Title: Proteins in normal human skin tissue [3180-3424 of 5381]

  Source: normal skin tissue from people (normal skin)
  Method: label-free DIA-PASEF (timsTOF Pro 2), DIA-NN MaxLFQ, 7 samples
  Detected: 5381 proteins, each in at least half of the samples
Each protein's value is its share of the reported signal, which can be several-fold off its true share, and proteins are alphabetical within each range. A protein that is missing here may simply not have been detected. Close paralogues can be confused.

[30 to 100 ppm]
  ABCB6
  ABHD11
  ABHD16A
  ABLIM1
  ABRAXAS2
  ACSF3
  ADA
  ADAM15
  ADAM9
  AGFG1
  AIDA
  AIG1
  AMPD3
  AP1G2
  APOC2
  ARFGEF1
  ARHGAP18
  ARHGAP4
  ATP6V1D
  ATRN
  AXL
  BCAS2
  BCKDK
  CA12
  CALHM5
  CAMSAP3
  CAV2
  CBX5
  CDC42BPB
  CDK6
  CDKN2AIP
  CFHR2
  CHL1
  CHLSN
  CHMP3
  CHMP6
  CLASP1
  CLCN5
  CLCN7
  CLPB
  COG2
  CPZ
  CRYZL1
  CSTF3
  CTNNBL1
  CTSK
  CUL4A
  CXADR
  CYP51A1
  CYRIA
  DBR1
  DDI2
  DDX39A
  DENND2B
  DNAAF5
  DOCK2
  DOK2
  EHBP1L1
  ELMOD2
  ELP1
  EMC2
  EMP3
  ENG
  ENOPH1
  EPB42
  EPHX3
  EPS8
  ESRP2
  EXOSC1
  EXOSC10
  EXOSC3
  EXOSC6
  EXOSC7
  EXOSC9
  FABP7
  FAF1
  FAM114A2
  FBXO3
  FCSK
  FMR1
  FN3KRP
  FOXK1
  GDE1
  GDPD3
  GEMIN5
  GLRX5
  GNAO1
  GNPDA2
  GOLGA3
  GOLGA4
  GOLGB1
  GOLIM4
  GOLPH3
  GPKOW
  GPT
  GSTT2/GSTT2B
  HBS1L
  HEATR1
  HNRNPLL
  HOOK1
  HOOK3
  HSD11B2
  HTATSF1
  IDI1
  IGBP1
  IGHV3-49
  IGHV3-72
  IGHV6-1
  IGSF8
  IL16
  ILKAP
  INTS13
  INTS3
  KHDRBS3
  KIF13A
  KRR1
  KRT78
  L3HYPDH
  LIN7A
  LOXL1
  MAN2A1
  MAP2K3
  MAP3K4
  MARK2
  MAVS
  MCMBP
  MGAT2
  MME
  MOB2
  MOSPD2
  MRGPRF
  MROH1
  MRPL15
  MSH2
  MSRB3
  MVK
  NADSYN1
  NBEAL2
  NCBP1
  NCOA5
  NDRG4
  NDUFAB1
  NDUFC1
  NDUFS6
  NECTIN1
  NELFCD
  NFU1
  NGEF
  NIP7
  NMRAL1
  NTPCR
  NUP85
  OSBPL9
  OTULIN
  OXR1
  P4HA2
  PAM16
  PARVG
  PAXX
  PBXIP1
  PCDH1
  PCNA
  PDCD11
  PDCL3
  PGM2L1
  PLA2G4A
  PLEKHF1
  PLOD1
  PNKP
  PPCDC
  PPP4R3A
  PRKAA1
  PRPF3
  PRRC1
  PTDSS1
  PTX3
  PWP1
  PXDN
  RAB24
  RABGAP1
  RARS2
  RASA2
  RASIP1
  RBBP5
  RBM14
  RBM17
  RELCH
  RIOK3
  RNF7
  RNMT
  RPL26
  RPS6KA1
  RPS6KA4
  RRP1
  RTN1
  SEC11C
  SEC14L2
  SEC24A
  SEC24D
  SIRT2
  SKIC2
  SLC49A4
  SLC7A1
  SMARCA2
  SNX4
  SORT1
  SPG11
  SPTB
  SSU72
  STAM
  STRN4
  STX18
  STX6
  SUOX
  TACC1
  TBC1D23
  TBC1D2B
  TBCC
  TBK1
  TFCP2
  TIMM8B
  TMEM245
  TMX2
  TNS3
  TOM1L1
  TOR1B
  TPBG
  TRAPPC9
  TRRAP
  TTC1
  TWF2
  UAP1L1
  UBE2O
  UBL5
  WASHC2C
  WDR36
  WDR43
  WDR75
  WIPF1
  XPOT
  YIF1B
  YTHDF3
  ZC3HC1
  ZMYND11
  ZNRD2